Title: Bacillus subtilis ywnC, Uncharacterized protein YwnC

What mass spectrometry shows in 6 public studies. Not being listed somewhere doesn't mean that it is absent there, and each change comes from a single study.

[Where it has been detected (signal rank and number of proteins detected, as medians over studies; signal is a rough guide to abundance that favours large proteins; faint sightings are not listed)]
- cultured cells	rank 680 of 1800 (3 studies, 580 to 940)
- spores	rank 1200 of 1800 (1 study)

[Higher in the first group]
- subtilin-induced IsaA production (2 h) vs non-induced — crude membrane fraction of Bacillus subtilis 168 carrying pRAG3::isaA grown in LB medium — quantified only in IsaA induced (n=3)

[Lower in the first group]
- 3% ethanol (60 min) vs untreated, in stressosome deletion strain — Bacillus subtilis PY79 cells with clean deletion of rsbRA-rsbS and all other stressosome components — 1.9-fold (n=3)
- 3% ethanol (60 min) vs untreated, in rsbRA/rsbS stop-codon strain — Bacillus subtilis PY79 cells with stop codons in rsbRA and rsbS and deletion of other stressosome components — 2.2-fold (n=3)
- 60 min at 54 °C vs before heat shock, wild type — Bacillus subtilis cultures grown in LB medium at 37 °C — 3.8-fold (n=3)
- 20 h vs 8 h of biofilm growth — pellicle biofilm of Bacillus subtilis NCIB 3610 — 1.8-fold (n=3)